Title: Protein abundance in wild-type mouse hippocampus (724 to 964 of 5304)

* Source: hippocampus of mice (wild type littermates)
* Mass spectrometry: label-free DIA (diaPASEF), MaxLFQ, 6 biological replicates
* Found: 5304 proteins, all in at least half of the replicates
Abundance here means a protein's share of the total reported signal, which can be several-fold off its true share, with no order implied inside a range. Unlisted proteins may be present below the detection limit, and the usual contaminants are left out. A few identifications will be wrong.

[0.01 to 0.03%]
Gene	Protein name
Abi2	Abl interactor 2
Acad9	Complex I assembly factor ACAD9, mitochondrial
Acadm	Medium-chain specific acyl-CoA dehydrogenase, mitochondrial
Acat2	Acetyl-CoA acetyltransferase, cytosolic
Acly	ATP-citrate synthase
Acot9	Acyl-coenzyme A thioesterase 9, mitochondrial
Acp1	Low molecular weight phosphotyrosine protein phosphatase
Acsl6	Long-chain-fatty-acid--CoA ligase 6
Actr1a	Alpha-centractin
Actr3b	Actin-related protein 3B
Adam22	Disintegrin and metalloproteinase domain-containing protein 22
Adam23	Disintegrin and metalloproteinase domain-containing protein 23
Add3	Gamma-adducin
Afg3l2	Mitochondrial inner membrane m-AAA protease component AFG3L2
Agap3	Arf-GAP with GTPase, ANK repeat and PH domain-containing protein 3
Aifm1	Apoptosis-inducing factor 1, mitochondrial
Akr1a1	Aldo-keto reductase family 1 member A1
Aldh1b1	Aldehyde dehydrogenase X, mitochondrial
Aldh1l1	Cytosolic 10-formyltetrahydrofolate dehydrogenase
Ank3	Ankyrin-3
Anp32a	Acidic leucine-rich nuclear phosphoprotein 32 family member A
Anxa11	Annexin A11
Anxa7	Annexin A7
App	Amyloid-beta precursor protein
Arf6	ADP-ribosylation factor 6
Arfgap1	ADP-ribosylation factor GTPase-activating protein 1
Arhgap1	Rho GTPase-activating protein 1
Arhgef7	Rho guanine nucleotide exchange factor 7
Arl8a	ADP-ribosylation factor-like protein 8A
Atad3a	ATPase family AAA domain-containing protein 3A
Atl1	Atlastin-1
Atp1b3	Sodium/potassium-transporting ATPase subunit beta-3
Bcat1	Branched-chain-amino-acid aminotransferase, cytosolic
Bphl	Serine hydrolase BPHL
Brk1	Protein BRICK1
Cacna2d3	Voltage-dependent calcium channel subunit alpha-2/delta-3
Cacnb4	Voltage-dependent L-type calcium channel subunit beta-4
Cadm4	Cell adhesion molecule 4
Camk1d	Calcium/calmodulin-dependent protein kinase type 1D
Cbr4	3-oxoacyl-[acyl-carrier-protein] reductase
Cct2	T-complex protein 1 subunit beta
Cct4	T-complex protein 1 subunit delta
Cct5	T-complex protein 1 subunit epsilon
Cct7	T-complex protein 1 subunit eta
Cdh13	Cadherin-13
Cdipt	CDP-diacylglycerol--inositol 3-phosphatidyltransferase
Cdk5	Cyclin-dependent kinase 5
Celf2	CUGBP Elav-like family member 2
Clu	Clusterin
Cnksr2	Connector enhancer of kinase suppressor of ras 2
Cpne4	Copine-4
Crocc	Rootletin
Ctnnb1	Catenin beta-1
Ctsb	Cathepsin B
Cyb5r1	NADH-cytochrome b5 reductase 1
Cyfip1	Cytoplasmic FMR1-interacting protein 1
Dbnl	Drebrin-like protein
Dctn1	Dynactin subunit 1
Dctn2	Dynactin subunit 2
Ddt	D-dopachrome decarboxylase
Ddx6	Probable ATP-dependent RNA helicase DDX6
Decr1	2,4-dienoyl-CoA reductase [(3E)-enoyl-CoA-producing], mitochondrial
Diras2	GTP-binding protein Di-Ras2
Dlgap3	Disks large-associated protein 3
Dmtn	Dematin
Dmxl2	DmX-like protein 2
Dnaja2	DnaJ homolog subfamily A member 2
Dnaja3	DnaJ homolog subfamily A member 3, mitochondrial
Dpysl4	Dihydropyrimidinase-related protein 4
Dpysl5	Dihydropyrimidinase-related protein 5
Dynlrb1	Dynein light chain roadblock-type 1
Efhd2	EF-hand domain-containing protein D2
Eif4a1	Eukaryotic initiation factor 4A-I
Entpd2	Ectonucleoside triphosphate diphosphohydrolase 2
Epdr1	Mammalian ependymin-related protein 1
Epha4	Ephrin type-A receptor 4
Epn1	Epsin-1
Erlin2	Erlin-2
Exog	Nuclease EXOG, mitochondrial
Fam136a	Protein FAM136A
Fkbp3	Peptidyl-prolyl cis-trans isomerase FKBP3
Fxyd6	FXYD domain-containing ion transport regulator 6
Fyn	Tyrosine-protein kinase Fyn
Gabarapl2	Gamma-aminobutyric acid receptor-associated protein-like 2
Gabbr2	Gamma-aminobutyric acid type B receptor subunit 2
Gabrb1	Gamma-aminobutyric acid receptor subunit beta-1
Ganab	Neutral alpha-glucosidase AB
Get3	ATPase GET3
Gmfb	Glia maturation factor beta
Gnai3	Guanine nucleotide-binding protein G(i) subunit alpha-3
Gpc1	Glypican-1
Gpd1l	Glycerol-3-phosphate dehydrogenase 1-like protein
Gphn	Gephyrin
Gpr158	Metabotropic glycine receptor
Gria3	Glutamate receptor 3
Grm5	Metabotropic glutamate receptor 5
Gsk3b	Glycogen synthase kinase-3 beta
Hadh	Hydroxyacyl-coenzyme A dehydrogenase, mitochondrial
Hepacam	Hepatic and glial cell adhesion molecule
Hnrnpa3	Heterogeneous nuclear ribonucleoprotein A3
Hprt1	Hypoxanthine-guanine phosphoribosyltransferase
Hsd17b8	(3R)-3-hydroxyacyl-CoA dehydrogenase
Hspa4	Heat shock 70 kDa protein 4
Hsph1	Heat shock protein 105 kDa
Hyou1	Hypoxia up-regulated protein 1
Iars2	Isoleucine--tRNA ligase, mitochondrial
Impa1	Inositol monophosphatase 1
Iqsec1	IQ motif and SEC7 domain-containing protein 1
Isoc2a	Isochorismatase domain-containing protein 2A
Itpka	Inositol-trisphosphate 3-kinase A
Ivd	Isovaleryl-CoA dehydrogenase, mitochondrial
Kcnma1	Calcium-activated potassium channel subunit alpha-1
Kifap3	Kinesin-associated protein 3
Lancl1	Glutathione S-transferase LANCL1
Lin7c	Protein lin-7 homolog C
Lingo1	Leucine-rich repeat and immunoglobulin-like domain-containing nogo receptor-interacting protein 1
Lonp1	Lon protease homolog, mitochondrial
Lrrc59	Leucine-rich repeat-containing protein 59
Lxn	Latexin
Macf1	Microtubule-actin cross-linking factor 1, isoforms 1/2/3/4
Map4	Microtubule-associated protein 4
Mapk8	Mitogen-activated protein kinase 8
Me3	NADP-dependent malic enzyme, mitochondrial
Mgll	Monoglyceride lipase
Micos13	MICOS complex subunit MIC13
Mrpl12	Large ribosomal subunit protein bL12m
Mtch1	Mitochondrial carrier homolog 1
Mtcl3	Microtubule cross-linking factor 3
Mtdh	Protein LYRIC
Mtx2	Metaxin-2
Myadm	Myeloid-associated differentiation marker
Myl12b	Myosin regulatory light chain 12B
Naxd	ATP-dependent (S)-NAD(P)H-hydrate dehydratase
Naxe	NAD(P)H-hydrate epimerase
Ncam2	Neural cell adhesion molecule 2
Ncs1	Neuronal calcium sensor 1
Ndufaf2	NADH dehydrogenase [ubiquinone] 1 alpha subcomplex assembly factor 2
Ndufb7	NADH dehydrogenase [ubiquinone] 1 beta subcomplex subunit 7
Nlgn2	Neuroligin-2
Npepps	Puromycin-sensitive aminopeptidase
Nrcam	Neuronal cell adhesion molecule
Nudt3	Diphosphoinositol polyphosphate phosphohydrolase 1
Numb	Protein numb homolog
Numbl	Numb-like protein
Ociad1	OCIA domain-containing protein 1
Ogt	UDP-N-acetylglucosamine--peptide N-acetylglucosaminyltransferase 110 kDa subunit
Opa3	Optic atrophy 3 protein homolog
Pacs1	Phosphofurin acidic cluster sorting protein 1
Pafah1b1	Platelet-activating factor acetylhydrolase IB subunit beta
Pak1	Serine/threonine-protein kinase PAK 1
Pals2	Protein PALS2
Parl	Presenilin-associated rhomboid-like protein, mitochondrial
Pcbp1	Poly(rC)-binding protein 1
Pcca	Propionyl-CoA carboxylase alpha chain, mitochondrial
Pck2	Phosphoenolpyruvate carboxykinase [GTP], mitochondrial
Pcmt1	Protein-L-isoaspartate(D-aspartate) O-methyltransferase
Pdcd6	Programmed cell death protein 6
Pdia6	Protein disulfide-isomerase A6
Pdk3	[Pyruvate dehydrogenase (acetyl-transferring)] kinase isozyme 3, mitochondrial
Pex5l	PEX5-related protein
Pgm1	Phosphoglucomutase-1
Phf24	PHD finger protein 24
Pip5k1c	Phosphatidylinositol 4-phosphate 5-kinase type-1 gamma
Plcb1	1-phosphatidylinositol 4,5-bisphosphate phosphodiesterase beta-1
Plec	Plectin
Plppr3	Phospholipid phosphatase-related protein type 3
Plxna4	Plexin-A4
Ppp1cb	Serine/threonine-protein phosphatase PP1-beta catalytic subunit
Ppp1r7	Protein phosphatase 1 regulatory subunit 7
Ppp1r9b	Neurabin-2
Ppp2ca	Serine/threonine-protein phosphatase 2A catalytic subunit alpha isoform
Ppp2r2a	Serine/threonine-protein phosphatase 2A 55 kDa regulatory subunit B alpha isoform
Praf2	PRA1 family protein 2
Prkar2b	cAMP-dependent protein kinase type II-beta regulatory subunit
Prkce	Protein kinase C epsilon type
Psat1	Phosphoserine aminotransferase
Psd3	PH and SEC7 domain-containing protein 3
Psma1	Proteasome subunit alpha type-1
Psma7	Proteasome subunit alpha type-7
Ptms	Parathymosin
Rab10	Ras-related protein Rab-10
Rab3b	Ras-related protein Rab-3B
Rabl3	Rab-like protein 3
Rap1gds1	Rap1 GTPase-GDP dissociation stimulator 1
Rgs7	Regulator of G-protein signaling 7
Rimbp2	RIMS-binding protein 2
Rims1	Regulating synaptic membrane exocytosis protein 1
Rph3a	Rabphilin-3A
Rpl10	Large ribosomal subunit protein uL16
Rpl12	Large ribosomal subunit protein uL11
Rpl13a	Large ribosomal subunit protein uL13
Rpl14	Large ribosomal subunit protein eL14
Rpl18	Large ribosomal subunit protein eL18
Rpl24	Large ribosomal subunit protein eL24
Rpl3	Large ribosomal subunit protein uL3
Rpl30	Large ribosomal subunit protein eL30
Rpl7a	Large ribosomal subunit protein eL8
Rpl8	Large ribosomal subunit protein uL2
Rpl9	Large ribosomal subunit protein uL6
Rpn1	Dolichyl-diphosphooligosaccharide--protein glycosyltransferase subunit 1
Rps11	Small ribosomal subunit protein uS17
Rps12	Small ribosomal subunit protein eS12
Rps13	Small ribosomal subunit protein uS15
Rps19	Small ribosomal subunit protein eS19
Rps21	Small ribosomal subunit protein eS21
Rps26	Small ribosomal subunit protein eS26
Rps3a	Small ribosomal subunit protein eS1
Rras2	Ras-related protein R-Ras2
S100a13	Protein S100-A13
Sar1b	Small COPII coat GTPase SAR1B
Scn2b	Sodium channel regulatory subunit beta-2
Scp2	Sterol carrier protein 2
Scrn1	Secernin-1
Sec22b	Vesicle-trafficking protein SEC22b
Sh3glb2	Endophilin-B2
Shank2	SH3 and multiple ankyrin repeat domains protein 2
Slc25a23	Mitochondrial adenyl nucleotide antiporter SLC25A23
Slc4a10	Sodium-driven chloride bicarbonate exchanger
Slc6a1	Sodium- and chloride-dependent GABA transporter 1
Snd1	Staphylococcal nuclease domain-containing protein 1
Sort1	Sortilin
Sri	Sorcin
Stx7	Syntaxin-7
Stxbp5l	Syntaxin-binding protein 5-like
Stxbp6	Syntaxin-binding protein 6
Syncrip	Heterogeneous nuclear ribonucleoprotein Q
Tars1	Threonine--tRNA ligase 1, cytoplasmic
Timm8a1	Mitochondrial import inner membrane translocase subunit Tim8 A
Tmed10	Transmembrane emp24 domain-containing protein 10
Tmem11	Transmembrane protein 11, mitochondrial
Tmem65	Transmembrane protein 65
Tmod2	Tropomodulin-2
Tomm20	Mitochondrial import receptor subunit TOM20 homolog
Tomm40	Mitochondrial import receptor subunit TOM40 homolog
Tpm3-rs7	Tropomyosin 3, related sequence 7
Ttyh1	Protein tweety homolog 1
Ubqln2	Ubiquilin-2
Ugp2	UTP--glucose-1-phosphate uridylyltransferase
Unc13a	Protein unc-13 homolog A
Vcan	Versican core protein
Wfs1	Wolframin